## Escherichia coli tatE (Sec-independent protein translocase protein TatE)

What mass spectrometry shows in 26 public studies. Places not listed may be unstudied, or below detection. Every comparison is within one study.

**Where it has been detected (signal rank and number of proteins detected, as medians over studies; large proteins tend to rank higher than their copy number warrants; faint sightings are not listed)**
- cultured cells (Escherichia coli with Escherichia virus T7) | rank 920 of 2700 (1 study)
- cultured cells | rank 930 of 2100 (19 studies, middle half 730 to 1200)
- biofilm | rank 1200 of 2400 (1 study)
- cultured cells (Escherichia coli with Escherichia phage hildybeyeler) | rank 1500 of 2400 (1 study)

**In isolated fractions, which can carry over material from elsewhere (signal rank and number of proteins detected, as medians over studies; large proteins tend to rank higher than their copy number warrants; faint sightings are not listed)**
- cultured cells, insoluble fraction | rank 160 of 1900 (1 study)
- cultured cells, extracellular vesicles | rank 160 of 580 (1 study)

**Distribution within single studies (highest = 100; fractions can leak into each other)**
- fractions of cultured cells: Tris/Triton X-100-soluble fraction 100, Tris/SDS-soluble fraction 23

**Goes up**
- TMN vs water control [biofilms of Escherichia coli strain Ec223]: 3.2-fold (n=4)
- TMN vs water control [biofilms of Escherichia coli strain Ec775]: 2.3-fold (n=4)
- nitroxoline-resistant mutant M1 vs wild type [Escherichia coli ATCC 25922 grown to early stationary phase in Mueller-Hinton broth]: 3.4-fold (n=4)
- lon E240K suppressor vs rnpA49 parent, both at 40 C [Escherichia coli K-12 MG1655 cultures]: 1.5-fold (n=2)
- 5x rnpA49 amplification vs rnpA49 parent, both at 40 C [Escherichia coli K-12 MG1655 cultures]: 1.4-fold (n=2)
- tolC ybjP double deletion vs wild type, exponential phase [Escherichia coli BW25113 cells grown in Mueller Hinton broth, exponential phase]: 1.7-fold (n=3)

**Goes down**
- human serum vs RPMI medium, 2 h [Escherichia coli clinical strain B36 cells]: 2.5-fold (n=6)
- aerobic vs anaerobic growth, wild type [Escherichia coli K-12 MG1655 cells grown in MOPS glucose minimal medium]: 3-fold (n=3)

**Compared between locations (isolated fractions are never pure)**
- Tris/Triton X-100-soluble fraction vs Tris-soluble fraction [Escherichia coli K-12 MG1655 cells grown in LB to early stationary phase]: quantified only in Triton-soluble (n=3)